## Interferon-induced protein with tetratricopeptide repeats 3 (Ifit3) in Rattus norvegicus

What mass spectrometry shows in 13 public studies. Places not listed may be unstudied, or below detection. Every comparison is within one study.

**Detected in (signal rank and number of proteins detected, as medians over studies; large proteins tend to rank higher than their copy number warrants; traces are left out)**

  liver — no. 2400 of 5300 (2 studies, 1400 to 3400)
  cardiomyocytes — no. 2600 of 5500 (1 study)
  heart — no. 3100 of 6400 (3 studies, 3000 to 3700)
  glomerulus — no. 3500 of 6200 (1 study)
  atrial cardiomyocytes — no. 3000 of 4400 (1 study)
  NR8383 cells — no. 3800 of 6000 (1 study)
  kidney — no. 4700 of 7600 (2 studies, 4200 to 5100)

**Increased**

  left ventricle of heart of adult male Wistar rats; LPS-induced septic shock vs saline control: 5.1x (n=6)
  hippocampus of 8.5-month-old male rats; NHE6 knockout vs wild type: 2x (n=7)
  liver of adult female Wistar rats; pregnancy (day 18 of gestation) vs non-pregnant: 1.9x (n=7)
  neonatal rat ventricular myocytes in culture; Tbx18 transduction vs GFP transduction: 3.2x (n=5)